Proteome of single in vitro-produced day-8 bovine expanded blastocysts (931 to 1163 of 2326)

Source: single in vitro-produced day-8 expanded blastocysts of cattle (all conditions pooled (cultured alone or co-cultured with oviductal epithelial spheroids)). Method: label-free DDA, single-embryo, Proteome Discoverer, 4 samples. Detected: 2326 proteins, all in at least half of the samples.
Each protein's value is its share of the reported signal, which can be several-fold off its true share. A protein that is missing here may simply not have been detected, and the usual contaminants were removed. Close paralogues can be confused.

Gene	Accession	Description	Amount (ppm)	Found in
UGGT1	A0AAA9TE87	UDP-glucose ceramide glucosyltransferase-like 1	69	4/4
LOC100848555	A0A3Q1MN52	GAGE domain-containing protein	69	4/4
GLIPR2	A0AAA9S0R6	Golgi-associated plant pathogenesis-related protein 1	69	4/4
ASTL	A0AAA9SZV8	Metalloendopeptidase	69	4/4
DYNC1I2	F1N7H7	Cytoplasmic dynein 1 intermediate chain 2	69	4/4
NANS	Q1RMX7	N-acetylneuraminate-9-phosphate synthase	69	4/4
DNAJA3	A0AAA9U0R9	DnaJ homolog subfamily A member 3, mitochondrial	68	4/4
FHIT	A0AAA9S1W2	Bis(5'-adenosyl)-triphosphatase	68	4/4
MYADM	A0AAA9S5X2	submitted name: Myeloid associated differentiation marker	67	4/4
RANBP2	A0A3Q1LLS4	E3 SUMO-protein ligase RanBP2	67	4/4
TNPO1	Q3SYU7	Transportin-1	67	4/4
NUP155	A0A3Q1M9F3	Nuclear pore complex protein Nup155	67	4/4
CYP2S1	A0AAF6DLT2	Cytochrome P450	67	4/4
BCL2L13	A0AAA9SC71	submitted name: BCL2 like 13	66	4/4
PABPN1	Q28165	Polyadenylate-binding protein 2	66	4/4
NOLC1	A0A3Q1MIW9	submitted name: Nucleolar and coiled-body phosphoprotein 1	66	4/4
GLO1	A4FUZ1	Lactoylglutathione lyase	66	2/4
GMPPB	Q2YDJ9	Mannose-1-phosphate guanylyltransferase catalytic subunit beta	66	4/4
GK	A0A3Q1LZC0	glycerol kinase	66	4/4
NAALAD2	A0AAA9TAD7	N-acetylated-alpha-linked acidic dipeptidase 2	66	4/4
UPF1	A0AAA9T089	Regulator of nonsense transcripts 1	66	4/4
TPD52	A0AAA9SGV5	submitted name: Tumor protein D52	65	4/4
USP5	F1N3P2	Ubiquitin carboxyl-terminal hydrolase	65	4/4
ANP32A	A0AAA9SIE5	Acidic leucine-rich nuclear phosphoprotein 32 family member	65	4/4
PLPBP	Q3T0G5	Pyridoxal phosphate homeostasis protein	65	4/4
HMGN1	A0AAA9T7Y8	submitted name: High mobility group nucleosome binding domain 1	65	4/4
TUBA4A	P81948	Tubulin alpha-4A chain	65	2/4
APOE	A0A140T881	Apolipoprotein E	65	4/4
TECR	Q3ZCD7	Very-long-chain enoyl-CoA reductase	65	4/4
GOT1	P33097	Aspartate aminotransferase, cytoplasmic	64	4/4
PTGES	Q95L14	Prostaglandin E synthase	64	4/4
PSMA4	A0AAA9SCN7	Proteasome subunit alpha type	64	4/4
ZNF326	F1MJM0	DBIRD complex subunit ZNF326	64	4/4
NDUFS3	F1MS25	NADH dehydrogenase [ubiquinone] iron-sulfur protein 3, mitochondrial	64	4/4
TM9SF4	A0AAF6YHP1	Transmembrane 9 superfamily member	64	4/4
ARPC5L	Q5E963	Actin-related protein 2/3 complex subunit 5-like protein	64	4/4
LIG1	A0A3S5ZPU0	DNA ligase	63	4/4
CLINT1	A7Z035	Clathrin interactor 1	62	4/4
CISD1	A0AAA9SPV1	CDGSH iron-sulfur domain-containing protein 2	62	4/4
FKBP3	A0AAF6YJR2	peptidylprolyl isomerase	62	4/4
TMED2	C3V9V7	submitted name: RNP24	62	4/4
SSR1	A0A3Q1NJT2	Translocon-associated protein subunit alpha	62	4/4
KIF5B	A0A3Q1MXL6	Kinesin-like protein	62	4/4
RAB14	Q3ZBG1	Ras-related protein Rab-14	61	4/4
CHMP2A	Q3T0U5	submitted name: Charged multivesicular body protein 2A	61	4/4
ABHD10	A0AAF6YMI2	Palmitoyl-protein thioesterase ABHD10, mitochondrial	61	4/4
SNRPA1	A0AAA9TBK9	submitted name: Small nuclear ribonucleoprotein polypeptide A'	61	4/4
TMED4	A4FV10	submitted name: TMED4 protein	61	4/4
ABCF2	A0AAF6YH25	ATP-binding cassette sub-family F member 2	61	4/4
PSME3	A0AAA9STP8	Proteasome activator complex subunit 3	61	4/4
PNN	Q3SYT5	Pinin	61	4/4
PRDX4	A0A3Q1LW10	thioredoxin-dependent peroxiredoxin	61	3/4
CAD	A0AAA9SJJ8	Multifunctional protein CAD	61	4/4
SMC3	A7Z065	Structural maintenance of chromosomes protein	60	4/4
ATP6V0D1	P61420	V-type proton ATPase subunit d 1	60	4/4
SSR4	A0AAA9TUB9	Translocon-associated protein subunit delta	60	4/4
BTF3	F6PWU2	Transcription factor BTF3	60	4/4
TMEM33	A0ABI0P2V6	submitted name: Transmembrane protein 33	60	3/4
ERH	Q3SZC0	Enhancer of rudimentary homolog	59	3/4
YES1	F6S1J8	Tyrosine-protein kinase	59	4/4
CKAP5	A0AAA9T894	Cytoskeleton-associated protein 5	59	4/4
MTPN	Q3T0F7	Myotrophin	59	4/4
DHRS11	A0A452DID6	Dehydrogenase/reductase SDR family member 11	59	4/4
GSN	F1N1I6	Gelsolin	59	4/4
TRA2A	Q2KJ71	Transformer-2 protein homolog alpha	59	4/4
ATP6V1C1	P21282	V-type proton ATPase subunit C 1	59	4/4
NAA50	A0AAA9SSL4	N-alpha-acetyltransferase 50	59	4/4
MYOF	F1N3I4	Myoferlin	59	4/4
LMAN1	F1ME46	submitted name: Lectin, mannose binding 1	58	4/4
UTF1	F1MEP4	submitted name: Undifferentiated embryonic cell transcription factor 1	58	4/4
BAIAP2	A0A3Q1NIC2	BAR/IMD domain-containing adapter protein 2	58	4/4
ERO1A	A0A3Q1MTE4	ERO1-like protein alpha	58	3/4
EPCAM	F1MEP6	Epithelial cell adhesion molecule	58	4/4
PSMD4	A0A452DI44	26S proteasome non-ATPase regulatory subunit 4	58	4/4
SACM1L	A6QL88	Phosphatidylinositol-3-phosphatase SAC1	57	4/4
A0AAA9T3C7	A0AAA9T3C7	Large ribosomal subunit protein eL43	57	4/4
HMGCS1	F6RJG0	Hydroxymethylglutaryl-CoA synthase	57	4/4
PMM2	Q3SZJ9	Phosphomannomutase 2	57	4/4
VASP	Q2TA49	Vasodilator-stimulated phosphoprotein	57	4/4
ACIN1	A0ABI0NNR2	submitted name: Apoptotic chromatin condensation inducer 1	57	4/4
RANGAP1	A0A3Q1NF03	Ran GTPase-activating protein 1	57	4/4
ARL8B	F2Z4I5	ADP-ribosylation factor-like protein 8B	57	4/4
GGCT	A0AAF6YUX3	Gamma-glutamylcyclotransferase	57	4/4
GLTPD2	A0AAF6YYP8	proteasome endopeptidase complex	57	4/4
SLC39A4	A0A3Q1NDU1	Zinc transporter ZIP4	56	4/4
CSDE1	A0A3Q1ML77	Cold shock domain-containing protein E1	56	4/4
VAPA	Q0VCY1	Vesicle-associated membrane protein-associated protein A	56	4/4
LIMA1	E1BDU8	submitted name: LIM domain and actin binding 1	56	4/4
ARPC5	G3MXC8	submitted name: Actin related protein 2/3 complex subunit 5	56	4/4
ANLN	A0AAA9T689	Anillin	56	4/4
GLB1	A0A3Q1NDQ7	Beta-galactosidase	55	4/4
QDPR	A0AAF6ZJM9	Dihydropteridine reductase	55	4/4
RAB5A	Q0IIG7	Ras-related protein Rab-5A	55	4/4
LOC538435	A0A3Q1NDV9	Heterogeneous nuclear ribonucleoproteins A2/B1	55	3/4
COPS4	A0AAF6YQK3	COP9 signalosome complex subunit 4	54	4/4
RDX	Q32LP2	Radixin	54	4/4
HINT2	A0A3Q1MXK6	submitted name: Histidine triad nucleotide binding protein 2	54	4/4
ATP6V1F	Q28029	V-type proton ATPase subunit F	54	4/4
ATP6V1H	O46563	V-type proton ATPase subunit H	54	4/4
NEDD8	P61282	Ubiquitin-like protein NEDD8	53	4/4
ANXA8L1	A0AAA9TAG1	Annexin	53	2/4
DNAJB1	Q3MI00	DnaJ homolog subfamily B member 1	53	4/4
GLOD4	A0ABI0P357	submitted name: Glyoxalase domain containing 4	53	4/4
MARS1	F1MDW1	Methionine--tRNA ligase, cytoplasmic	53	3/4
NDUFV3	A0A3Q1N7L1	submitted name: NADH:ubiquinone oxidoreductase subunit V3	53	4/4
PES1	E1BM72	Pescadillo homolog	53	4/4
FERMT2	A0AAA9SXS5	submitted name: FERM domain containing kindlin 2	53	2/4
PSMA6	A0AAA9S278	Proteasome subunit alpha type	53	4/4
Q7M2R6	Q7M2R6	submitted name: Phosphoprotein phosphatase type 2A catalytic chain	53	4/4
GALK1	A6H768	Galactokinase	53	3/4
LRRC59	Q5E9X4	Leucine-rich repeat-containing protein 59	52	4/4
SORBS1	A0AAA9TEP2	submitted name: Sorbin and SH3 domain containing 1	52	3/4
RTN4	F1N405	Reticulon	52	4/4
GDI1	P21856	Rab GDP dissociation inhibitor alpha	52	4/4
WARS1	P17248	Tryptophan--tRNA ligase, cytoplasmic	51	4/4
MTCH1	A7YY65	Mitochondrial carrier homolog 1	51	4/4
DSG2	A0AAA9RYG1	submitted name: Desmoglein 2	51	3/4
PPA2	A0A3Q1LXA8	inorganic diphosphatase	51	4/4
ATP5MF	A0ABI0P4M3	submitted name: ATP synthase membrane subunit f	51	4/4
RRAS2	A5PKL2	submitted name: RAS related 2	51	4/4
TM9SF2	A0AAA9SD81	Transmembrane 9 superfamily member	51	4/4
SNX5	A0AAF6ZDE8	Sorting nexin	50	4/4
APMAP	Q3T0E5	Adipocyte plasma membrane-associated protein	50	4/4
EEF1E1	Q3SZ15	Eukaryotic translation elongation factor 1 epsilon-1	50	4/4
USO1	A0AAA9SD15	General vesicular transport factor p115	50	4/4
SEC11A	A0AAA9TPW5	Signal peptidase complex catalytic subunit SEC11	50	4/4
DNAJA2	A0AAA9T2W5	DnaJ homolog subfamily A member 2	50	4/4
RBM25	E1BHM5	RNA-binding protein 25	50	4/4
CAPZA2	A0A3Q1LXG3	F-actin-capping protein subunit alpha	49	3/4
SLC7A5	Q9TU26	submitted name: Blood-brain barrier large neutral amino acid transporter	49	4/4
ASAH1	Q17QB3	Acid ceramidase	49	4/4
ILF2	F2Z4E7	Interleukin enhancer-binding factor 2	49	4/4
LARP1	A0AAA9SJ67	submitted name: La ribonucleoprotein 1, translational regulator	49	4/4
CAST	A0A3Q1LI46	Calpastatin	49	3/4
DDX46	A0A3Q1MR43	Probable ATP-dependent RNA helicase DDX46	49	4/4
ITM2B	F1N026	Integral membrane protein 2	49	3/4
PGRMC2	F6QJJ8	Membrane-associated progesterone receptor component 1	49	4/4
LSM2	A6QQV3	U6 snRNA-associated Sm-like protein LSm2	48	4/4
IPO7	E1BGE5	submitted name: Importin 7	48	4/4
KRAS	A0A3Q1LMP2	small monomeric GTPase	48	4/4
LPCAT3	G8JL05	Lysophospholipid acyltransferase 5	48	3/4
SOD1	A0AAF6ZBG6	Superoxide dismutase	48	4/4
LOC529992	A0AAA9SWW3	Prefoldin subunit 3	48	4/4
PSMB1	G5E589	Proteasome subunit beta	48	4/4
TIMM13	A1A4M0	Mitochondrial import inner membrane translocase subunit	48	4/4
ERP44	A0AAA9TSW0	Endoplasmic reticulum resident protein 44	48	4/4
AP2S1	A0AAA9SHJ5	AP-2 complex subunit sigma	47	4/4
AIBP	A0A452DHW2	NAD(P)H-hydrate epimerase	47	3/4
CPNE1	Q08DB4	Copine-1	47	4/4
CBX3	A6H7C4	submitted name: CBX3 protein	47	4/4
CTPS1	F6QNF3	CTP synthase	47	4/4
ANXA3	A0A3Q1MJD9	Annexin	47	2/4
PRKAR2A	A0AAF6YZS2	cAMP-dependent protein kinase type II-alpha regulatory subunit	47	4/4
PSAT1	A0A3S5ZPF7	Phosphoserine aminotransferase	47	4/4
ATP6V0A4	E1BGJ7	V-type proton ATPase subunit a	47	4/4
NDUFA5	P23935	NADH dehydrogenase [ubiquinone] 1 alpha subcomplex subunit 5	47	4/4
A0AAA9S4Y4	A0AAA9S4Y4	Ubiquitin-fold modifier 1	47	4/4
ARL6IP1	A0AAA9T4I3	submitted name: ADP ribosylation factor like GTPase 6 interacting protein 1	47	4/4
GHITM	Q3SZK3	submitted name: Growth hormone inducible transmembrane protein	47	4/4
PSMB7	A0A3Q1MJY0	Proteasome subunit beta	46	4/4
NUP205	A0A3Q1N4S4	submitted name: Nucleoporin 205	46	4/4
NDUFA2	Q02370	NADH dehydrogenase [ubiquinone] 1 alpha subcomplex subunit 2	46	3/4
MICOS13	A0AAA9TCD6	MICOS complex subunit MIC13	46	3/4
CFB	P81187	Complement factor B	46	3/4
MYO6	A0AAA9TU92	Unconventional myosin-VI	46	4/4
SGTA	A0AAF7AEM3	Small glutamine-rich tetratricopeptide repeat-containing protein alpha	46	4/4
STK24	A0AAA9SDZ0	Serine/threonine-protein kinase 24	46	4/4
ABCC4	A0AAA9T569	Multidrug resistance-associated protein 4	46	3/4
ACSL4	F1MBW3	long-chain-fatty-acid--CoA ligase	45	4/4
CPSF6	F2Z4E9	Cleavage and polyadenylation specificity factor subunit 6	45	4/4
SF3B2	A4FV01	submitted name: SF3B2 protein	45	4/4
UMPS	A0AAA9SEE4	Uridine 5'-monophosphate synthase	45	4/4
RTRAF	A0AAA9SEF9	RNA transcription, translation and transport factor protein	45	4/4
RCC1	A0A3Q1LX10	Regulator of chromosome condensation	45	4/4
FBLN2	E1BEB4	Fibulin-2	45	4/4
CNDP2	A0AAF6ZAI1	Cytosolic non-specific dipeptidase	45	3/4
NDUFS7	A0AAF6ZKW8	NADH dehydrogenase [ubiquinone] iron-sulfur protein 7, mitochondrial	44	4/4
USP7	A0AAA9RSD8	Ubiquitin carboxyl-terminal hydrolase 7	44	4/4
ELOC	Q2KII4	Elongin-C	44	4/4
PPGB	A6BML7	Carboxypeptidase	44	2/4
ACAA1	Q3ZC41	submitted name: Acetyl-CoA acyltransferase 1	44	3/4
ABCE1	A4IFE6	ATP-binding cassette sub-family E member 1	44	4/4
CORO1C	A0AAA9SY31	Coronin	44	4/4
GNA11	P38409	Guanine nucleotide-binding protein subunit alpha-11	43	4/4
HMOX2	F1MTY9	Heme oxygenase 1	43	4/4
LEMD2	E1B828	LEM domain-containing protein 2	43	2/4
A0A3Q1N2B6	A0A3Q1N2B6	Mitochondrial import receptor subunit TOM20 homolog	43	4/4
A0AAA9RXP7	A0AAA9RXP7	Cytochrome b-c1 complex subunit 8	43	4/4
LUC7L	F1MMH3	submitted name: LUC7 like	43	4/4
CARM1	A0A3Q1MWG1	Histone-arginine methyltransferase CARM1	43	4/4
A0AAA9TIB6	A0AAA9TIB6	submitted name: Mesencephalic astrocyte derived neurotrophic factor	43	4/4
SF3A2	A0AAF6ZCM4	submitted name: Splicing factor 3a subunit 2	43	4/4
THUMPD1	A0AAF6ZNP5	THUMP domain-containing protein 1	42	4/4
CBX5	A0ABI0NN18	submitted name: Chromobox 5	42	4/4
SF3A3	Q3SWY7	submitted name: Splicing factor 3a subunit 3	42	3/4
NUP98	E1BCV4	Nuclear pore complex protein Nup98-Nup96	42	4/4
RPA1	Q0VCV0	Replication protein A subunit	42	3/4
SRPRA	Q3MHE8	Signal recognition particle receptor subunit alpha	42	4/4
UBAP2L	A1L505	submitted name: Ubiquitin associated protein 2-like	42	4/4
ABHD11	Q3SZ73	sn-1-specific diacylglycerol lipase ABHD11	42	4/4
EWSR1	A0A3S5ZPJ4	RNA-binding protein EWS	42	4/4
PAWR	A0AAA9SBK0	submitted name: Pro-apoptotic WT1 regulator	42	4/4
ALDH5A1	A0AAA9TXM1	Succinate-semialdehyde dehydrogenase	41	3/4
PPP2CA	P67774	Serine/threonine-protein phosphatase 2A catalytic subunit alpha isoform	41	2/4
SNRPA	Q2KIR1	U1 small nuclear ribonucleoprotein A	41	4/4
TSG101	A0AAA9SNC1	submitted name: Tumor susceptibility 101	41	4/4
ADSS2	A7MBG0	Adenylosuccinate synthetase isozyme 2	41	3/4
SRSF5	A6H7B7	Serine/arginine-rich splicing factor 5	41	4/4
KHDRBS1	Q29RQ2	KH domain-containing, RNA-binding, signal transduction-associated protein 1	41	4/4
PSMD9	Q3SZ19	26S proteasome non-ATPase regulatory subunit 9	40	4/4
CDC5L	Q2KJC1	Cell division cycle 5-like protein	40	4/4
PLRG1	Q2KID6	Pleiotropic regulator 1	40	4/4
MAGT1	G3MY77	Dolichyl-diphosphooligosaccharide--protein glycosyltransferase subunit MAGT1	40	4/4
EIF3K	Q3T0V3	Eukaryotic translation initiation factor 3 subunit K	39	3/4
RAB18	A0AAA9TCR7	Ras-related protein Rab-18	39	4/4
ACOT9	Q3SWX2	Acyl-coenzyme A thioesterase 9, mitochondrial	39	4/4
DYNC1LI1	Q2KII9	Dynein light intermediate chain	39	4/4
SPCS2	E1BEI2	Signal peptidase complex subunit 2	39	4/4
EEA1	A0AAA9T7M1	Early endosome antigen 1	39	4/4
SNRPF	Q3T0Z8	Small nuclear ribonucleoprotein F	39	4/4
GCLC	A0A3Q1MN33	Glutamate--cysteine ligase	39	3/4
BTF3L4	A0A452DIE1	Transcription factor BTF3	39	4/4
VPS26A	A0AAA9RWC4	submitted name: VPS26, retromer complex component A	39	4/4
COPS2	G3X736	COP9 signalosome complex subunit 2	39	4/4
SNX6	A0AAA9TVM3	submitted name: Sorting nexin 6	39	4/4
TARDBP	G3MX91	TAR DNA-binding protein 43	39	4/4
IDH3G	A0A3Q1MRI8	Isocitrate dehydrogenase	38	4/4
EMD	Q3SX08	submitted name: EMD protein	38	4/4
PRPF40A	G3MXT3	Pre-mRNA-processing factor 40 homolog A	38	4/4
U2SURP	A0AAA9SW45	U2 snRNP-associated SURP motif-containing protein	38	4/4
TIMM17B	Q2HJE9	Mitochondrial import inner membrane translocase subunit Tim17-B	38	4/4
DAG1	A0A3Q1MDA4	Dystroglycan 1	38	3/4
SEC23B	A0A452DIU9	Protein transport protein SEC23	38	4/4